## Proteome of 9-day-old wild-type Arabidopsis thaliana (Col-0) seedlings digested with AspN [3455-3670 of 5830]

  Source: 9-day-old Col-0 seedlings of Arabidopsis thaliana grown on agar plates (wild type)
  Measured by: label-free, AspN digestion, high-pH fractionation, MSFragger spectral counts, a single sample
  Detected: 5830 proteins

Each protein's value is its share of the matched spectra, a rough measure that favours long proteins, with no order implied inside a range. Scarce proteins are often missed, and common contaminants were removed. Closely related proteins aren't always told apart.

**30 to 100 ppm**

| Gene | Description |
| --- | --- |
| AAE13 | Malonate--CoA ligase |
| ABCB19 | ABC transporter B family member 19 |
| ABCB25 | ABC transporter B family member 25, mitochondrial |
| ABCB6 | ABC transporter B family member 6 |
| ABCD1 | ABC transporter D family member 1 |
| ABCI17 | ABC transporter I family member 17 |
| ACL5 | Thermospermine synthase ACAULIS5 |
| AGT3 | Alanine--glyoxylate aminotransferase 2 homolog 2, mitochondrial |
| ALIS3 | ALA-interacting subunit 3 |
| AP3M | AP-3 complex subunit mu |
| APF1 | Aspartyl protease family protein 1 |
| APM1 | Aminopeptidase M1 |
| APR3 | 5'-adenylylsulfate reductase 3, chloroplastic |
| APRF1 | Protein ANTHESIS POMOTING FACTOR 1 |
| APUM4 | Pumilio homolog 4 |
| APY2 | Apyrase 2 |
| ARD3 | Acireductone dioxygenase 3 |
| ARF1 | Auxin response factor 1 |
| ARP | DNA-(apurinic or apyrimidinic site) endonuclease, chloroplastic |
| ARP7 | Actin-related protein 7 |
| ASHH1 | Histone-lysine N-methyltransferase ASHH1 |
| ASK1 | Shaggy-related protein kinase alpha |
| ASK4 | SKP1-like protein 4 |
| At1g03280 | TFIIE-alpha 1 |
| At1g04900 | Protein arginine methyltransferase NDUFAF7 |
| At1g09290 | Uncharacterized protein At1g09290 |
| At1g09740 | (thale cress) hypothetical protein |
| At1g22330 | RRM domain-containing protein |
| At1g28400 | F3M18.16 |
| At1g29840 | Alpha/beta-Hydrolases superfamily protein |
| At1g30070 | Calcyclin-binding protein |
| At1g58025 | DNA-binding bromodomain-containing protein |
| At1g58060 | DExH-box ATP-dependent RNA helicase DExH7, chloroplastic |
| At1g62600 | Flavin-containing monooxygenase FMO GS-OX-like 4 |
| At1g70180 | Sterile alpha motif (SAM) domain-containing protein |
| At1g75510 | At1g75700 |
| At2g05755 | At2g05755 |
| At2g18900 | Uncharacterized protein At2g18900 |
| At2g25950 | PITH domain protein (DUF1000) |
| At2g29580 | Zinc finger CCCH domain-containing protein 25 |
| At2g38570 | PRC-barrel domain-containing protein |
| At2g41960 | Uncharacterized protein At2g41960 |
| At2g46000 | At2g46000 |
| At3g01800 | Ribosome-recycling factor, chloroplastic |
| At3g02740 | Peptidase A1 domain-containing protein |
| At3g13560 | Glucan endo-1,3-beta-glucosidase 4 |
| At3g19800 | Large ribosomal RNA subunit accumulation protein YCED homolog 2, chloroplastic |
| At3g22850 | (thale cress) hypothetical protein |
| At3g44330 | Nicalin |
| At3g46270 | Malectin-like domain-containing protein |
| At3g47120 | Zinc finger CCCH domain-containing protein 42 |
| At3g51950 | Zinc finger CCCH domain-containing protein 46 |
| At3g52210 | mRNA cap guanine-N(7) methyltransferase 2 |
| At3g52570 | AT3g52570/F22O6_50 |
| At3g57990 | Uncharacterized protein |
| At3g58640 | non-specific serine/threonine protein kinase |
| At3g60380 | Uncharacterized protein At3g60380 |
| At3g62790 | NADH dehydrogenase [ubiquinone] iron-sulfur protein 5-B |
| At3g63000 | NPL4-like protein 1 |
| At4g08280 | Glutaredoxin-like protein |
| At4g19880 | Uncharacterized protein At4g19880 |
| At4g28450 | DDB1- and CUL4-associated factor 13 |
| At4g31360 | Uncharacterized protein AT4g31360 |
| At4g35240 | DNA-directed RNA polymerase subunit beta, putative (DUF630 and DUF632) |
| At4g36640 | (thale cress) hypothetical protein |
| At5g05990 | AT5g05990/K18J17_19 |
| At5g07830 | Heparanase-like protein 1 |
| At5g10810 | Enhancer of rudimentary homolog |
| At5g12440 | Zinc finger CCCH domain-containing protein 55 |
| At5g14790 | TOG domain-containing protein |
| At5g15810 | tRNA (guanine(26)-N(2))-dimethyltransferase 1 |
| At5g20600 | AT5g20600/F7C8_190 |
| At5g20660 | Zn-dependent exopeptidases superfamily protein |
| At5g23490 | Uncharacterized protein |
| At5g24260 | At5g24260 |
| At5g25770 | Alpha/beta-Hydrolases superfamily protein |
| At5g35680 | Eukaryotic translation initiation factor 4C |
| At5g38890 | At5g38890 |
| At5g48960 | HAD-superfamily hydrolase, subfamily IG, 5'-nucleotidase |
| At5g51840 | RAB6-interacting golgin |
| At5g55060 | Uncharacterized protein At5g55060 |
| At5g61820 | Stress up-regulated Nod 19 protein |
| AXS2 | UDP-D-apiose/UDP-D-xylose synthase 2 |
| BET12 | Bet1-like SNARE 1-2 |
| BLP1 | biotin/lipoyl attachment domain containing 2, BCCP-Like Protein 1 |
| BRD1 | bromodomain-containing protein 1 |
| BRD2 | bromodomain-containing protein 2 |
| BRXL4 | Protein Brevis radix-like 4 |
| CAM4 | calmodulin 4, CALMODULIN 4 |
| CAR8 | Protein C2-DOMAIN ABA-RELATED 8 |
| CESA6 | Cellulose synthase A catalytic subunit 6 [UDP-forming] |
| CGLD27 | Protein CONSERVED IN THE GREEN LINEAGE AND DIATOMS 27, chloroplastic |
| CK1 | Probable choline kinase 1 |
| CKA2 | Casein kinase II subunit alpha-2 |
| CKA3 | Casein kinase II subunit alpha-3 |
| CKL1 | Casein kinase 1-like protein 1 |
| CPK26 | Calcium-dependent protein kinase 26 |
| CRWN2 | Protein CROWDED NUCLEI 2 |
| CYN | Cyanate hydratase |
| DGK3 | Diacylglycerol kinase 3 |
| EBS | Chromatin remodeling protein EBS |
| ENGASE1 | Cytosolic endo-beta-N-acetylglucosaminidase 1 |
| ENP1 | Bystin |
| ETG1 | Mini-chromosome maintenance complex-binding protein |
| FC2 | Ferrochelatase-2, chloroplastic |
| FCLY | Farnesylcysteine lyase |
| FIS1A | Mitochondrial fission 1 protein A |
| FKBP12 | Peptidyl-prolyl cis-trans isomerase FKBP12 |
| FKBP17-1 | Peptidyl-prolyl cis-trans isomerase FKBP17-1, chloroplastic |
| FNBP4 | Formin binding protein 4 |
| FTSH3 | ATP-dependent zinc metalloprotease FTSH 3, mitochondrial |
| GAUT3 | Probable galacturonosyltransferase 3 |
| GH3.15 | Indole-3-acetic acid-amido synthetase GH3.15 |
| HAG2 | Histone acetyltransferase type B catalytic subunit |
| HHT1 | Omega-hydroxypalmitate O-feruloyl transferase |
| HMGB4 | High mobility group B protein 4 |
| HO1 | Heme oxygenase 1, chloroplastic |
| ICME | Isoprenylcysteine alpha-carbonyl methylesterase ICME |
| ICP55 | Intermediate cleaving peptidase 55, mitochondrial |
| ILL1 | IAA-amino acid hydrolase ILR1-like 1 |
| INVE | Alkaline/neutral invertase E, chloroplastic |
| IWS1 | Protein IWS1 homolog 1 |
| KAPP | Protein phosphatase 2C 70 |
| KAT3 | Potassium channel KAT3 |
| KIN7C | Kinesin-like protein KIN-7C, mitochondrial |
| LARP1B | La-related protein 1B |
| LIL3.1 | Light-harvesting complex-like protein 3 isotype 1, chloroplastic |
| LKR/SDH | Alpha-aminoadipic semialdehyde synthase |
| LNK1 | Protein LNK1 |
| LSM8 | Sm-like protein LSM8 |
| LUT2 | Lycopene epsilon cyclase, chloroplastic |
| MAIL3 | Serine/threonine-protein phosphatase 7 long form homolog |
| MBD2 | Methyl-CpG-binding domain-containing protein 2 |
| MDN1 | Midasin |
| MIK2 | MDIS1-interacting receptor like kinase 2 |
| MKK5 | Mitogen-activated protein kinase kinase 5 |
| MPK16 | Mitogen-activated protein kinase 16 |
| MRE11 | Double-strand break repair protein MRE11 |
| MRF1 | MA3 DOMAIN-CONTAINING TRANSLATION REGULATORY FACTOR 1 |
| MSL3 | Mechanosensitive ion channel protein 3, chloroplastic |
| MSRA5 | Peptide methionine sulfoxide reductase A5 |
| MyoB13 |  |
| NADK3 | NADH kinase |
| NASP | NUCLEAR AUTOANTIGENIC SPERM PROTEIN |
| NEK5 | Serine/threonine-protein kinase Nek5 |
| NFRKB1 | NUCLEAR FACTOR KAPPA-B-BINDING-LIKE PROTEIN 1 |
| NIFU3 | NifU-like protein 3, chloroplastic |
| NPF2.10 | Protein NRT1/ PTR FAMILY 2.10 |
| NRPA2 | DNA-directed RNA polymerase I subunit 2 |
| ORLIKE | Protein ORANGE-LIKE, chloroplastic |
| ORRM2 | Organelle RRM domain-containing protein 2, mitochondrial |
| OXR4 | oxidation resistance 4 |
| PAE3 | Pectin acetylesterase 3 |
| PAP9 | Probable plastid-lipid-associated protein 9, chloroplastic |
| PBL1 | Probable serine/threonine-protein kinase PBL1 |
| PER44 | Peroxidase 44 |
| PER56 | Peroxidase 56 |
| PGF5 | Polygalacturonase Clade F 5 |
| PGIP1 | Polygalacturonase inhibitor 1 |
| PMAT1 | Phenolic glucoside malonyltransferase 1 |
| POLA2 | DNA polymerase alpha 2, EMBRYO DEFECTIVE 2814 |
| POLD2 | DNA polymerase delta small subunit |
| PPD2 | PsbP domain-containing protein 2, chloroplastic |
| PRMT14 | Probable histone-arginine methyltransferase 1.4 |
| PRMT16 | Protein arginine N-methyltransferase 1.6 |
| PYD1 | Dihydropyrimidine dehydrogenase (NADP(+)), chloroplastic |
| PYR1 | Abscisic acid receptor PYR1 |
| QUA2 | Probable pectin methyltransferase QUA2 |
| RANBP1B | Ran-binding protein 1 homolog b |
| RBP47B | Polyadenylate-binding protein RBP47B |
| RECG1 | ATP-dependent DNA helicase homolog RECG1, chloroplastic/mitochondrial |
| RFC4 | Replication factor C subunit 4 |
| RH16 | DEAD-box ATP-dependent RNA helicase 16 |
| RNS2 | Ribonuclease 2 |
| RRC1 | Protein RRC1 |
| RTM2 | Protein RESTRICTED TEV MOVEMENT 2 |
| RTNLB8 | Reticulon-like protein B8 |
| RUS1 | Protein root UVB sensitive 1, chloroplastic |
| RUS2 | Protein root UVB sensitive 2, chloroplastic |
| RZ1B | Glycine-rich RNA-binding protein RZ1B |
| SCPL20 | Serine carboxypeptidase-like 20 |
| SCYL2A | SCY1-like protein 2 A |
| SCYL2B | SCY1-like protein 2 B |
| SNF4 | Sucrose nonfermenting 4-like protein |
| SNL1 | Paired amphipathic helix protein Sin3-like 1 |
| SPK1 | Guanine nucleotide exchange factor SPIKE 1 |
| SQE3 | Squalene epoxidase 3 |
| SRK2B | Serine/threonine-protein kinase SRK2B |
| SSL5 | Protein STRICTOSIDINE SYNTHASE-LIKE 5 |
| SUMO1 | Small ubiquitin-related modifier 1 |
| SWEETIE | Protein SWEETIE |
| TAA1 | L-tryptophan--pyruvate aminotransferase 1 |
| TFCE | Tubulin-folding cofactor E |
| TFIIB1 | Transcription initiation factor IIB-1 |
| TMN11 | Transmembrane 9 superfamily member 11 |
| TON2 | Probable serine/threonine-protein phosphatase 2A regulatory subunit B'' subunit TON2 |
| TPS1 | Alpha,alpha-trehalose-phosphate synthase [UDP-forming] 1 |
| TRAPPC5 |  |
| TRS120 | Trafficking protein particle complex II-specific subunit 120 homolog |
| UBA2B | UBP1-associated protein 2B |
| UBP26 | Ubiquitin carboxyl-terminal hydrolase 26 |
| UBP5 | Ubiquitin carboxyl-terminal hydrolase 5 |
| UFD1 | ubiquitin fusion degradation 1 |
| UNE12 | Transcription factor UNE12 |
| VHA-H | V-type proton ATPase subunit H |
| VIII-1 | Myosin-1 |
| VIL2 | VIN3-like protein 2 |
| VPS20.1 | Vacuolar protein sorting-associated protein 20 homolog 1 |
| VSR1 | Vacuolar-sorting receptor 1 |
| VSR4 | Vacuolar-sorting receptor 4 |
| WDL4 | Protein WVD2-like 4 |
| WIP1 | WPP domain-interacting protein 1 |
| WRKY3 | Probable WRKY transcription factor 3 |
| XYN1 | Endo-1,4-beta-xylanase 1 |
| ZHD9 | Zinc-finger homeodomain protein 9 |
| ZR3 | zinc ribbon 3 |